# Metabolites identified in pooled tissues of Persicaria chinensis

Persicaria chinensis, or Chinese knotweed, is a perennial herb in the buckwheat family (Polygonaceae) used in traditional medicine across southern China and Southeast Asia. Extracts from several of its tissues were combined and analysed by liquid chromatography with tandem mass spectrometry. Compounds were named by matching their fragment spectra against reference libraries.

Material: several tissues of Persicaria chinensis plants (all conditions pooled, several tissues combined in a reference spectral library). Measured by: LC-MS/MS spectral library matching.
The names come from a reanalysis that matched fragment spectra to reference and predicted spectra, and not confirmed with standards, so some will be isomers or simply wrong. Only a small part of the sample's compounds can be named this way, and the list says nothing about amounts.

- 2-Isopropylmalic acid
- 2-Methylcitric acid
- 3,4-Di-O-galloylquinic acid
- 3,5-Di-O-galloylshikimic acid
- 3-O-Methylquercetin
- 3-Phenyllactic acid
- 4-Hydroxy-3-(3-methylbut-2-enyl)benzoic acid
- 4-Hydroxybenzoic acid
- 4-Oxododecanedioic acid
- 5'-Methylthioadenosine
- Adenine
- Arginine
- Aspartic acid
- Azelaic acid
- Caftaric acid
- Chebulic acid
- Choline
- Citramalic acid
- Citric acid
- Dopamine
- Ellagic acid
- Epigallocatechin
- Feruloylputrescine
- Feruloyltyramine
- Gallic acid
- Glutamic acid
- Glutamine
- Glycerophosphocholine
- Guanosine
- Histidine
- Jasmonic acid
- Loliolide
- Methyl ferulate
- Methyl gallate
- Mucic acid
- N-Acetylphenylalanine
- N-Feruloyl-3-methoxytyramine
- N-Monomethylarginine
- N-trans-Caffeoyltyramine
- N-trans-Feruloyloctopamine
- N6,N6,N6-Trimethyllysine
- N6-Succinyladenosine
- N6-Threonylcarbamoyladenosine
- Pantothenic acid
- Phenylalanine
- Phosphocholine
- Pinocembrin
- Proline
- Pyridoxine
- Pyrogallol
- Quinic acid
- Riboflavin
- Secoisolariciresinol
- Sinapaldehyde
- Sinapic acid
- Syringic acid
- Tartaric acid
- Theogallin
- Tryptophan
- Tyrosine
- Xanthurenic acid

Gallic acid derivatives stand out: methyl gallate, theogallin, di-galloylquinic and di-galloylshikimic acids, pyrogallol, epigallocatechin, ellagic acid and chebulic acid all point to the hydrolysable tannins and flavan-3-ols typical of knotweeds. Hydroxycinnamic acid amides such as feruloyltyramine, N-trans-caffeoyltyramine, feruloyloctopamine and feruloylputrescine also appear, along with sinapic, syringic and ferulic acid derivatives from phenylpropanoid metabolism. Each name is a library match from a single run, so positional isomers (for example among the galloyl esters) may not be told apart.